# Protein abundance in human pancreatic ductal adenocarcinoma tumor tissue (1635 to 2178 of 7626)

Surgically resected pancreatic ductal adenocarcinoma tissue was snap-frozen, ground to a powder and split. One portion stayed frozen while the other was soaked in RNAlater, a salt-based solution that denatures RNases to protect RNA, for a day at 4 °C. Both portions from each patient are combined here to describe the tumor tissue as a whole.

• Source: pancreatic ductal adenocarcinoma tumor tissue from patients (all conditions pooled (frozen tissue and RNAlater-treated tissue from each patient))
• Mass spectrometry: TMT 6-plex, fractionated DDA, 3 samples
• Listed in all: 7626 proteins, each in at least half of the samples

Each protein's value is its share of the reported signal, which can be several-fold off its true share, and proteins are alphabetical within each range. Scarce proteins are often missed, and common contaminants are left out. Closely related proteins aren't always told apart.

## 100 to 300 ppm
• ANO6, Anoctamin-6
• BPNT1, 3'(2'),5'-bisphosphate nucleotidase 1
• C8A, Complement component C8 alpha chain
• C8B, Complement component C8 beta chain
• CAVIN2, Caveolae-associated protein 2
• CISD1, CDGSH iron-sulfur domain-containing protein 1
• CLIP2, CAP-Gly domain-containing linker protein 2
• CMA1, Chymase
• CUZD1, CUB and zona pellucida-like domain-containing protein 1
• DGLUCY, D-glutamate cyclase, mitochondrial
• DOCK7, Dedicator of cytokinesis protein 7
• ELOC, Elongin-C
• FAM98B, Protein FAM98B
• FLOT2, Flotillin-2
• FUNDC2, FUN14 domain-containing protein 2
• ICAM1, Intercellular adhesion molecule 1
• MAPK14, Mitogen-activated protein kinase 14
• MIA2, Melanoma inhibitory activity protein 2
• MTARC2, Mitochondrial amidoxime reducing component 2
• NASP, Nuclear autoantigenic sperm protein
• NCF1/NCF1B/NCF1C, Neutrophil cytosol factor 1
• PAK2, Serine/threonine-protein kinase PAK 2
• PKN1, Serine/threonine-protein kinase N1
• PNPT1, Polyribonucleotide nucleotidyltransferase 1, mitochondrial
• PRMT5, Protein arginine N-methyltransferase 5
• PRPS1, Ribose-phosphate pyrophosphokinase 1
• PTPN11, Tyrosine-protein phosphatase non-receptor type 11
• RANGAP1, Ran GTPase-activating protein 1
• RBM39, RNA-binding protein 39
• RNASET2, Ribonuclease T2
• RPS14, Small ribosomal subunit protein uS11
• S100A13, Protein S100-A13
• SCGN, Secretagogin
• SKP1, S-phase kinase-associated protein 1
• STIM1, Stromal interaction molecule 1
• WDFY1, WD repeat and FYVE domain-containing protein 1

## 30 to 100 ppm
• AAK1, AP2-associated protein kinase 1
• ABCD3, ATP-binding cassette sub-family D member 3
• ABI3BP, Target of Nesh-SH3
• ABRACL, Costars family protein ABRACL
• ACAA1, 3-ketoacyl-CoA thiolase, peroxisomal
• ACBD3, Golgi resident protein GCP60
• ACOT7, Cytosolic acyl coenzyme A thioester hydrolase
• ACOT9, Acyl-coenzyme A thioesterase 9, mitochondrial
• ACOX1, Peroxisomal acyl-coenzyme A oxidase 1
• ACSF3, Malonate--CoA ligase ACSF3, mitochondrial
• ACSL4, Long-chain-fatty-acid--CoA ligase 4
• ACSL5, Long-chain-fatty-acid--CoA ligase 5
• ACSS1, Acetyl-coenzyme A synthetase 2-like, mitochondrial
• ACTL6A, Actin-like protein 6A
• ACTR10, Actin-related protein 10
• ADGRE5, Adhesion G protein-coupled receptor E5
• ADK, Adenosine kinase
• AGK, Acylglycerol kinase, mitochondrial
• AHSA1, Activator of 90 kDa heat shock protein ATPase homolog 1
• AIF1, Allograft inflammatory factor 1
• AIMP2, Aminoacyl tRNA synthase complex-interacting multifunctional protein 2
• AKR7A3, Aldo-keto reductase family 7 member A3
• AKT1, RAC-alpha serine/threonine-protein kinase
• ALCAM, CD166 antigen
• ALDH16A1, Aldehyde dehydrogenase family 16 member A1
• ALDH4A1, Delta-1-pyrroline-5-carboxylate dehydrogenase, mitochondrial
• ALG5, Dolichyl-phosphate beta-glucosyltransferase
• AMPD2, AMP deaminase 2
• AMY2B, Alpha-amylase 2B
• ANG, Angiogenin
• ANO1, Anoctamin-1
• AP1M1, AP-1 complex subunit mu-1
• AP1S1, AP-1 complex subunit sigma-1A
• APOC1, Apolipoprotein C-I
• APOL2, Apolipoprotein L2
• APPL2, DCC-interacting protein 13-beta
• ARAP1, Arf-GAP with Rho-GAP domain, ANK repeat and PH domain-containing protein 1
• ARFIP1, Arfaptin-1
• ARHGAP17, Rho GTPase-activating protein 17
• ARID1A, AT-rich interactive domain-containing protein 1A
• ARL8A, ADP-ribosylation factor-like protein 8A
• ARMC10, Armadillo repeat-containing protein 10
• ARMT1, Damage-control phosphatase ARMT1
• ASCC3, Activating signal cointegrator 1 complex subunit 3
• ASH2L, Set1/Ash2 histone methyltransferase complex subunit ASH2
• ATM, Serine-protein kinase ATM
• ATOX1, Copper transport protein ATOX1
• ATP2A3, Sarcoplasmic/endoplasmic reticulum calcium ATPase 3
• ATP5IF1, ATPase inhibitor, mitochondrial
• ATP5ME, ATP synthase F(0) complex subunit e, mitochondrial
• ATP5MF, ATP synthase F(0) complex subunit f, mitochondrial
• ATP5MG, ATP synthase F(0) complex subunit g, mitochondrial
• ATP5PF, ATP synthase peripheral stalk subunit F6, mitochondrial
• ATP6V0A1, V-type proton ATPase 116 kDa subunit a 1
• ATXN10, Ataxin-10
• AZU1, Azurocidin
• B4DLN1, cDNA FLJ60124, highly similar to Mitochondrial dicarboxylate carrier
• BDH2, Dehydrogenase/reductase SDR family member 6
• BLMH, Bleomycin hydrolase
• CAMP, Cathelicidin antimicrobial peptide
• CARM1, Histone-arginine methyltransferase CARM1
• CBX1, Chromobox protein homolog 1
• CCAR1, Cell division cycle and apoptosis regulator protein 1
• CCDC22, Coiled-coil domain-containing protein 22
• CCDC47, PAT complex subunit CCDC47
• CCDC80, Coiled-coil domain-containing protein 80
• CCDC93, Coiled-coil domain-containing protein 93
• CD38, ADP-ribosyl cyclase/cyclic ADP-ribose hydrolase 1
• CD46, Membrane cofactor protein
• CD47, Leukocyte surface antigen CD47
• CD59, CD59 glycoprotein
• CD74, HLA class II histocompatibility antigen gamma chain
• CDC42BPA, Serine/threonine-protein kinase MRCK alpha
• CDH11, Cadherin-11
• CEACAM6, Cell adhesion molecule CEACAM6
• CERT1, Ceramide transfer protein
• CFHR1, Complement factor H-related protein 1
• CHCHD3, MICOS complex subunit MIC19
• CHMP2B, Charged multivesicular body protein 2b
• CILP, Cartilage intermediate layer protein 1
• CKB, Creatine kinase B-type
• CLASP1, CLIP-associating protein 1
• CLEC3B, Tetranectin
• CLIC2, Chloride intracellular channel protein 2
• CLIP1, CAP-Gly domain-containing linker protein 1
• CMAS, N-acylneuraminate cytidylyltransferase
• CMBL, Carboxymethylenebutenolidase homolog
• CNPY3, Protein canopy homolog 3
• COG2, Conserved oligomeric Golgi complex subunit 2
• COG6, Conserved oligomeric Golgi complex subunit 6
• COL8A1, Collagen alpha-1(VIII) chain
• COPG2, Coatomer subunit gamma-2
• COPS5, COP9 signalosome complex subunit 5
• COPS6, COP9 signalosome complex subunit 6
• CPOX, Oxygen-dependent coproporphyrinogen-III oxidase, mitochondrial
• CPSF6, Cleavage and polyadenylation specificity factor subunit 6
• CPT1A, Carnitine O-palmitoyltransferase 1, liver isoform
• CRELD1, Protein disulfide isomerase CRELD1
• CROCC, Rootletin
• CRTAP, Cartilage-associated protein
• CSNK1A1/CSNK1A1L, Casein kinase I isoform alpha
• CST3, Cystatin-C
• CTBP1, C-terminal-binding protein 1
• CTPS1, CTP synthase 1
• CTPS2, CTP synthase 2
• CTSA, Lysosomal protective protein
• CTSH, Pro-cathepsin H
• CUL1, Cullin-1
• CUL4A, Cullin-4A
• CUL4B, Cullin-4B
• CUTA, Protein CutA
• CYB5A, Cytochrome b5
• CYGB, Cytoglobin
• CYP20A1, Cytochrome P450 20A1
• CYP27A1, Sterol 26-hydroxylase, mitochondrial
• DAB2, Disabled homolog 2
• DCPS, m7GpppX diphosphatase
• DCTN3, Dynactin subunit 3
• DDRGK1, DDRGK domain-containing protein 1
• DDX21, Nucleolar RNA helicase 2
• DDX23, Probable ATP-dependent RNA helicase DDX23
• DDX60, Probable ATP-dependent RNA helicase DDX60
• DENR, Density-regulated protein
• DERA, Deoxyribose-phosphate aldolase
• DES, Desmin
• DHRS7, Dehydrogenase/reductase SDR family member 7
• DIP2B, Disco-interacting protein 2 homolog B
• DKC1, H/ACA ribonucleoprotein complex subunit DKC1
• DLG1, Disks large homolog 1
• DLGAP4, Disks large-associated protein 4
• DMD, Dystrophin
• DNAJA1, DnaJ homolog subfamily A member 1
• DOCK10, Dedicator of cytokinesis protein 10
• DOCK11, Dedicator of cytokinesis protein 11
• DOCK8, Dedicator of cytokinesis protein 8
• DPF2, Zinc finger protein ubi-d4
• DPM1, Dolichol-phosphate mannosyltransferase subunit 1
• DPP7, Dipeptidyl peptidase 2
• E9PSI1, Transmembrane 9 superfamily member
• ECHDC1, Ethylmalonyl-CoA decarboxylase
• EIF2A, Eukaryotic translation initiation factor 2A
• EIF2B1, Translation initiation factor eIF2B subunit alpha
• EIF3G, Eukaryotic translation initiation factor 3 subunit G
• EIF3J, Eukaryotic translation initiation factor 3 subunit J
• EIF3K, Eukaryotic translation initiation factor 3 subunit K
• EIF6, Eukaryotic translation initiation factor 6
• ELANE, Neutrophil elastase
• EML2, Echinoderm microtubule-associated protein-like 2
• EML3, Echinoderm microtubule-associated protein-like 3
• ENAH, Protein enabled homolog
• ENO2, Gamma-enolase
• ERLEC1, Endoplasmic reticulum lectin 1
• ERO1B, ERO1-like protein beta
• EVL, Ena/VASP-like protein
• EXOC3, Exocyst complex component 3
• EXOC8, Exocyst complex component 8
• FABP3, Fatty acid-binding protein, heart
• FAF2, FAS-associated factor 2
• FAHD1, Oxaloacetate tautomerase FAHD1, mitochondrial
• FAT1, Protocadherin Fat 1
• FBLIM1, Filamin-binding LIM protein 1
• FDPS, Farnesyl pyrophosphate synthase
• FDXR, NADPH:adrenodoxin oxidoreductase, mitochondrial
• FGL2, Fibroleukin
• FIS1, Mitochondrial fission 1 protein
• FKBP1A, Peptidyl-prolyl cis-trans isomerase FKBP1A
• FKBP7, Peptidyl-prolyl cis-trans isomerase FKBP7
• FMNL3, Formin-like protein 3
• FNDC1, Fibronectin type III domain-containing protein 1
• FOLR2, Folate receptor beta
• FUBP3, Far upstream element-binding protein 3
• FYCO1, FYVE and coiled-coil domain-containing protein 1
• GALE, UDP-glucose 4-epimerase
• GALM, Galactose mutarotase
• GALNT7, N-acetylgalactosaminyltransferase 7
• GCA, Grancalcin
• GCC2, GRIP and coiled-coil domain-containing protein 2
• GFM1, Elongation factor G, mitochondrial
• GFUS, GDP-L-fucose synthase
• GGCT, Gamma-glutamylcyclotransferase
• GIT2, ARF GTPase-activating protein GIT2
• GLB1, Beta-galactosidase
• GM2A, Ganglioside GM2 activator
• GMFG, Glia maturation factor gamma
• GMPPA, Mannose-1-phosphate guanylyltransferase regulatory subunit alpha
• GMPPB, Mannose-1-phosphate guanylyltransferase catalytic subunit beta
• GOLGA2, Golgin subfamily A member 2
• GOLGA4, Golgin subfamily A member 4
• GOLGA5, Golgin subfamily A member 5
• GOLIM4, Golgi integral membrane protein 4
• GPC4, Glypican-4
• GPX8, Probable glutathione peroxidase 8
• HAPLN3, Hyaluronan and proteoglycan link protein 3
• HDAC1, Histone deacetylase 1
• HDGFL2, Hepatoma-derived growth factor-related protein 2
• HEATR1, HEAT repeat-containing protein 1
• HIBADH, 3-hydroxyisobutyrate dehydrogenase, mitochondrial
• HLA-DPA1, HLA class II histocompatibility antigen, DP alpha 1 chain
• HLA-DRB1, HLA class II histocompatibility antigen, DRB1 beta chain
• HLA-E, HLA class I histocompatibility antigen, alpha chain E
• HMOX2, Heme oxygenase 2
• HNMT, Histamine N-methyltransferase
• HOOK3, Protein Hook homolog 3
• HRAS, GTPase HRas
• HS1BP3, HCLS1-binding protein 3
• HTATIP2, Protein HTATIP2
• HTATSF1, 17S U2 SnRNP complex component HTATSF1
• HTT, Huntingtin
• IDH3B, Isocitrate dehydrogenase [NAD] subunit beta, mitochondrial
• IGFBP3, Insulin-like growth factor-binding protein 3
• IGFBP5, Insulin-like growth factor-binding protein 5
• IGFBP7, Insulin-like growth factor-binding protein 7
• IGHV4-34/IGHV4-59/IGHV4-38-2/…, Immunoglobulin heavy variable 4-34
• IGHV5-51, Immunoglobulin heavy variable 5-51
• IGKV2-30/IGKV2D-30, Immunoglobulin kappa variable 2-30
• IGKV4-1, Immunoglobulin kappa variable 4-1
• IL16, Pro-interleukin-16
• IL4I1, L-amino-acid oxidase
• INPP5D, Phosphatidylinositol 3,4,5-trisphosphate 5-phosphatase 1
• INPPL1, Phosphatidylinositol 3,4,5-trisphosphate 5-phosphatase 2
• IPO4, Importin-4
• IPO9, Importin-9
• ISYNA1, Inositol-3-phosphate synthase 1
• ITGAX, Integrin alpha-X
• ITGB4, Integrin beta-4
• ITIH3, Inter-alpha-trypsin inhibitor heavy chain H3
• ITPR1, Inositol 1,4,5-trisphosphate-gated calcium channel ITPR1
• IVD, Isovaleryl-CoA dehydrogenase, mitochondrial
• JAK1, Tyrosine-protein kinase JAK1
• KDSR, 3-ketodihydrosphingosine reductase
• KLK1, Kallikrein-1
• KLKB1, Plasma kallikrein
• KRAS, GTPase KRas
• LAMC2, Laminin subunit gamma-2
• LAMC3, Laminin subunit gamma-3
• LAMP1, Lysosome-associated membrane glycoprotein 1
• LAMTOR1, Ragulator complex protein LAMTOR1
• LARP1, La-related protein 1
• LCP2, Lymphocyte cytosolic protein 2
• LNPEP, Leucyl-cystinyl aminopeptidase
• LPCAT2, Lysophosphatidylcholine acyltransferase 2
• LPCAT3, Lysophospholipid acyltransferase 5
• LRPAP1, Alpha-2-macroglobulin receptor-associated protein
• LTBP4, Latent-transforming growth factor beta-binding protein 4
• LYN, Tyrosine-protein kinase Lyn
• LYPLA1, Acyl-protein thioesterase 1
• MAGED2, Melanoma-associated antigen D2
• MAIP1, m-AAA protease-interacting protein 1, mitochondrial
• MAN2B1, Lysosomal alpha-mannosidase
• MAP1S, Microtubule-associated protein 1S
• MAPKAPK2, MAP kinase-activated protein kinase 2
• MAPRE2, Microtubule-associated protein RP/EB family member 2
• MBNL2, Muscleblind-like protein 2
• MCTS1, Malignant T-cell-amplified sequence 1
• MCU, Calcium uniporter protein, mitochondrial
• MESD, LRP chaperone MESD
• MFAP5, Microfibrillar-associated protein 5
• MICAL1, [F-actin]-monooxygenase MICAL1
• MICOS13, MICOS complex subunit MIC13
• MMP14, Matrix metalloproteinase-14
• MMUT, Methylmalonyl-CoA mutase, mitochondrial
• MON2, Protein MON2 homolog
• MOXD1, DBH-like monooxygenase protein 1
• MPST, 3-mercaptopyruvate sulfurtransferase
• MTA2, Metastasis-associated protein MTA2
• MTCH1, Mitochondrial carrier homolog 1
• MTOR, Serine/threonine-protein kinase mTOR
• MTPN, Myotrophin
• MUC1, Mucin-1
• MYCBP2, E3 ubiquitin-protein ligase MYCBP2
• MYO5A, Unconventional myosin-Va
• MYO5C, Unconventional myosin-Vc
• NAA15, N-alpha-acetyltransferase 15, NatA auxiliary subunit
• NADK2, NAD kinase 2, mitochondrial
• NAPG, Gamma-soluble NSF attachment protein
• NAXE, NAD(P)H-hydrate epimerase
• NBAS, NBAS subunit of NRZ tethering complex
• NBN, Nibrin
• NCKAP1L, Nck-associated protein 1-like
• NDUFA12, NADH dehydrogenase [ubiquinone] 1 alpha subcomplex subunit 12
• NDUFA7, NADH dehydrogenase [ubiquinone] 1 alpha subcomplex subunit 7
• NDUFS4, NADH dehydrogenase [ubiquinone] iron-sulfur protein 4, mitochondrial
• NEK9, Serine/threonine-protein kinase Nek9
• NFKB1, Nuclear factor NF-kappa-B p105 subunit
• NME3, Nucleoside diphosphate kinase 3
• NMI, N-myc-interactor
• NOLC1, Nucleolar and coiled-body phosphoprotein 1
• NRP1, Neuropilin-1
• NSFL1C, NSFL1 cofactor p47
• NT5C, 5'(3')-deoxyribonucleotidase, cytosolic type
• NT5C2, Cytosolic purine 5'-nucleotidase
• NT5E, 5'-nucleotidase
• NTM, Neurotrimin
• NUCKS1, Nuclear ubiquitous casein and cyclin-dependent kinase substrate 1
• NUDT21, Cleavage and polyadenylation specificity factor subunit 5
• NUMB, Protein numb homolog
• NUP133, Nuclear pore complex protein Nup133
• NUP214, Nuclear pore complex protein Nup214
• NUP62, Nuclear pore glycoprotein p62
• NUP98, Nuclear pore complex protein Nup98-Nup96
• OAT, Ornithine aminotransferase, mitochondrial
• OCIAD1, OCIA domain-containing protein 1
• OCIAD2, OCIA domain-containing protein 2
• OLFML3, Olfactomedin-like protein 3
• OSTF1, Osteoclast-stimulating factor 1
• OXCT1, Succinyl-CoA:3-ketoacid coenzyme A transferase 1, mitochondrial
• P3H3, Prolyl 3-hydroxylase 3
• PABPN1, Polyadenylate-binding protein 2
• PAFAH1B2, Platelet-activating factor acetylhydrolase IB subunit alpha2
• PALM2AKAP2, PALM2-AKAP2 fusion protein
• PAM, Peptidyl-glycine alpha-amidating monooxygenase
• PAWR, PRKC apoptosis WT1 regulator protein
• PBLD, Phenazine biosynthesis-like domain-containing protein
• PC, Pyruvate carboxylase, mitochondrial
• PCBD1, Pterin-4-alpha-carbinolamine dehydratase
• PCCA, Propionyl-CoA carboxylase alpha chain, mitochondrial
• PCCB, Propionyl-CoA carboxylase beta chain, mitochondrial
• PCM1, Pericentriolar material 1 protein
• PDAP1, 28 kDa heat- and acid-stable phosphoprotein
• PFAS, Phosphoribosylformylglycinamidine synthase
• PFDN2, Prefoldin subunit 2
• PFDN5, Prefoldin subunit 5
• PFKFB2, 6-phosphofructo-2-kinase/fructose-2,6-bisphosphatase 2
• PGM2L1, Glucose 1,6-bisphosphate synthase
• PITPNB, Phosphatidylinositol transfer protein beta isoform
• PKP2, Plakophilin-2
• PLA2G1B, Phospholipase A2
• PLCB3, 1-phosphatidylinositol 4,5-bisphosphate phosphodiesterase beta-3
• PLCG2, 1-phosphatidylinositol 4,5-bisphosphate phosphodiesterase gamma-2
• PLEKHO2, Pleckstrin homology domain-containing family O member 2
• PLPBP, Pyridoxal phosphate homeostasis protein
• PLS1, Plastin-1
• PLSCR1, Phospholipid scramblase 1
• PLVAP, Plasmalemma vesicle-associated protein
• PLXNC1, Plexin-C1
• PMM2, Phosphomannomutase 2
• PMPCB, Mitochondrial-processing peptidase subunit beta
• PNLIPRP1, Inactive pancreatic lipase-related protein 1
• PNPLA6, Patatin-like phospholipase domain-containing protein 6
• PODN, Podocan
• POGLUT3, Protein O-glucosyltransferase 3
• POLR2A, DNA-directed RNA polymerase II subunit RPB1
• PON2, Serum paraoxonase/arylesterase 2
• PPCS, Phosphopantothenate--cysteine ligase
• PPIL1, Peptidyl-prolyl cis-trans isomerase-like 1
• PPIL3, Peptidyl-prolyl cis-trans isomerase-like 3
• PPP1R7, Protein phosphatase 1 regulatory subunit 7
• PPP2R5D, Serine/threonine-protein phosphatase 2A 56 kDa regulatory subunit delta isoform
• PPP6C, Serine/threonine-protein phosphatase 6 catalytic subunit
• PPWD1, Peptidylprolyl isomerase domain and WD repeat-containing protein 1
• PREB, Guanine nucleotide-exchange factor SEC12
• PRG2, Bone marrow proteoglycan
• PRKAG1, 5'-AMP-activated protein kinase subunit gamma-1
• PRKCD, Protein kinase C delta type
• PRPF3, U4/U6 small nuclear ribonucleoprotein Prp3
• PRPF4, U4/U6 small nuclear ribonucleoprotein Prp4
• PRPSAP2, Phosphoribosyl pyrophosphate synthase-associated protein 2
• PRRC2C, Protein PRRC2C
• PRXL2A, Peroxiredoxin-like 2A
• PSMB4, Proteasome subunit beta type-4
• PSMD14, 26S proteasome non-ATPase regulatory subunit 14
• PSMD4, 26S proteasome non-ATPase regulatory subunit 4
• PSMD7, 26S proteasome non-ATPase regulatory subunit 7
• PTK2, Focal adhesion kinase 1
• PTPA, Serine/threonine-protein phosphatase 2A activator
• PXDN, Peroxidasin homolog
• PXN, Paxillin
• RAB11FIP1, Rab11 family-interacting protein 1
• RAB27A, Ras-related protein Rab-27A
• RAB5C, Ras-related protein Rab-5C
• RABGAP1, Rab GTPase-activating protein 1
• RABGGTA, Geranylgeranyl transferase type-2 subunit alpha
• RABL6, Rab-like protein 6
• RAP1GDS1, Rap1 GTPase-GDP dissociation stimulator 1
• RAP2B, Ras-related protein Rap-2b
• RIC8A, Chaperone Ric-8A
• RNASE1, Ribonuclease pancreatic
• RPL19, Large ribosomal subunit protein eL19
• RPL22, Large ribosomal subunit protein eL22
• RPL37, Large ribosomal subunit protein eL37
• RPL37A, Large ribosomal subunit protein eL43
• RPS15, Small ribosomal subunit protein uS19
• RPS28, Small ribosomal subunit protein eS28
• RRAGA/RRAGB, Ras-related GTP-binding protein A
• RRAS, Ras-related protein R-Ras
• RSL1D1, Ribosomal L1 domain-containing protein 1
• RUSF1, RUS family member 1
• S100A16, Protein S100-A16
• SAE1, SUMO-activating enzyme subunit 1
• SAMD9, Sterile alpha motif domain-containing protein 9
• SBF1, Myotubularin-related protein 5
• SCCPDH, Saccharopine dehydrogenase-like oxidoreductase
• SCG2, Secretogranin-2
• SEC11A, Signal peptidase complex catalytic subunit SEC11A
• SEC62, Translocation protein SEC62
• SEH1L, Nucleoporin SEH1
• SEL1L, Protein sel-1 homolog 1
• SELENOF, Selenoprotein F
• SEPTIN6, Septin-6
• SEPTIN8, Septin-8
• SERPINB5, Serpin B5
• SF1, Splicing factor 1
• SH3GLB1, Endophilin-B1
• SH3KBP1, SH3 domain-containing kinase-binding protein 1
• SHTN1, Shootin-1
• SKIC2, Superkiller complex protein 2
• SLC12A2, Solute carrier family 12 member 2
• SLC25A20, Mitochondrial carnitine/acylcarnitine carrier protein
• SLC25A22, Mitochondrial glutamate carrier 1
• SLC25A4, ADP/ATP translocase 1
• SLC4A4, Electrogenic sodium bicarbonate cotransporter 1
• SLFN5, Schlafen family member 5
• SMARCA5, SWI/SNF-related matrix-associated actin-dependent regulator of chromatin subfamily A member 5
• SMS, Spermine synthase
• SNAP23, Synaptosomal-associated protein 23
• SNRPA1, U2 small nuclear ribonucleoprotein A'
• SNRPB/SNRPN, Small nuclear ribonucleoprotein-associated proteins B and B'
• SNRPD3, Small nuclear ribonucleoprotein Sm D3
• SNRPE, Small nuclear ribonucleoprotein E
• SNTB1, Beta-1-syntrophin
• SNTB2, Beta-2-syntrophin
• SNU13, NHP2-like protein 1
• SNX3, Sorting nexin-3
• SOD3, Extracellular superoxide dismutase [Cu-Zn]
• SORD, Sorbitol dehydrogenase
• SP100, Nuclear autoantigen Sp-100
• SPECC1, Cytospin-B
• SPTB, Spectrin beta chain, erythrocytic
• SRC, Proto-oncogene tyrosine-protein kinase Src
• SRRM2, Serine/arginine repetitive matrix protein 2
• SSRP1, FACT complex subunit SSRP1
• STAG2, Cohesin subunit SA-2
• STAM, Signal transducing adapter molecule 1
• STAT2, Signal transducer and activator of transcription 2
• STAT6, Signal transducer and activator of transcription 6
• STK10, Serine/threonine-protein kinase 10
• STK4, Serine/threonine-protein kinase 4
• STMN1, Stathmin
• STX12, Syntaxin-12
• STXBP1, Syntaxin-binding protein 1
• SUB1, Activated RNA polymerase II transcriptional coactivator p15
• SUGT1, Protein SGT1 homolog
• SULT1B1, Sulfotransferase 1B1
• SUMO3/SUMO4, Small ubiquitin-related modifier 3
• SUN1, SUN domain-containing protein 1
• SYK, Tyrosine-protein kinase SYK
• SYMPK, Symplekin
• SYPL1, Synaptophysin-like protein 1
• TAF15, TATA-binding protein-associated factor 2N
• TAP1, Antigen peptide transporter 1
• TAP2, Antigen peptide transporter 2
• TBCB, Tubulin-folding cofactor B
• TBL1XR1, F-box-like/WD repeat-containing protein TBL1XR1
• TGOLN2, Trans-Golgi network integral membrane protein 2
• THBS4, Thrombospondin-4
• THRAP3, Thyroid hormone receptor-associated protein 3
• THYN1, Thymocyte nuclear protein 1
• TIMM44, Mitochondrial import inner membrane translocase subunit TIM44
• TIMM50, Mitochondrial import inner membrane translocase subunit TIM50
• TIMP2, Metalloproteinase inhibitor 2
• TMED5, Transmembrane emp24 domain-containing protein 5
• TMX3, Protein disulfide-isomerase TMX3
• TNFAIP2, Tumor necrosis factor alpha-induced protein 2
• TNPO3, Transportin-3
• TNS2, Tensin-2
• TPM2, Tropomyosin beta chain
• TRA2B, Transformer-2 protein homolog beta
• TRAM1, Translocating chain-associated membrane protein 1
• TRIO, Triple functional domain protein
• TRIOBP, TRIO and F-actin-binding protein
• TRIP11, Thyroid receptor-interacting protein 11
• TRIP12, E3 ubiquitin-protein ligase TRIP12
• TSG101, Tumor susceptibility gene 101 protein
• TTLL12, Tubulin--tyrosine ligase-like protein 12
• TUBA4A, Tubulin alpha-4A chain
• TXNDC12, Thioredoxin domain-containing protein 12
• U2SURP, U2 snRNP-associated SURP motif-containing protein
• UBA7, Ubiquitin-like modifier-activating enzyme 7
• UBAP2L, Ubiquitin-associated protein 2-like
• UBE2L3/UBE2L5, Ubiquitin-conjugating enzyme E2 L3
• UBE2M, NEDD8-conjugating enzyme Ubc12
• UBE2V1, Ubiquitin-conjugating enzyme E2 variant 1
• UBE3A, Ubiquitin-protein ligase E3A
• UBXN6, UBX domain-containing protein 6
• UFC1, Ubiquitin-fold modifier-conjugating enzyme 1
• UFD1, Ubiquitin recognition factor in ER-associated degradation protein 1
• UFM1, Ubiquitin-fold modifier 1
• UFSP2, Ufm1-specific protease 2
• UNC45A, Protein unc-45 homolog A
• USP24, Ubiquitin carboxyl-terminal hydrolase 24
• USP39, Ubiquitin carboxyl-terminal hydrolase 39
• USP47, Ubiquitin carboxyl-terminal hydrolase 47
• VAV1, Proto-oncogene vav
• VILL, Villin-like protein
• VPS11, Vacuolar protein sorting-associated protein 11 homolog
• VPS16, Vacuolar protein sorting-associated protein 16 homolog
• VPS18, Vacuolar protein sorting-associated protein 18 homolog
• VPS26B, Vacuolar protein sorting-associated protein 26B
• VPS33A, Vacuolar protein sorting-associated protein 33A
• VPS35L, VPS35 endosomal protein-sorting factor-like
• VPS39, Vam6/Vps39-like protein
• VPS4A, Vacuolar protein sorting-associated protein 4A
• VPS53, Vacuolar protein sorting-associated protein 53 homolog
• VPS8, Vacuolar protein sorting-associated protein 8 homolog
• XRN2, 5'-3' exoribonuclease 2
• YBX1, Y-box-binding protein 1
• ZC3HAV1, Zinc finger CCCH-type antiviral protein 1
• ZW10, Centromere/kinetochore protein zw10 homolog